# SNRPA (Small nuclear ribonucleoprotein polypeptide A) in Chlorocebus sabaeus [A0A0D9QUH9]

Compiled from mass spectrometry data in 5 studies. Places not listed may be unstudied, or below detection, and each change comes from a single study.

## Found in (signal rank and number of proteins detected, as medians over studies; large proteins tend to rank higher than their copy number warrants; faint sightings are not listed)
• Vero E6 cells (Chlorocebus sabaeus with Severe acute respiratory syndrome coronavirus 2) — #530 of 3400 (4 studies, 240 to 1700)
• Vero E6 cells — #1800 of 6100 (1 study)
• COS-7 cells — #2300 of 7900 (1 study)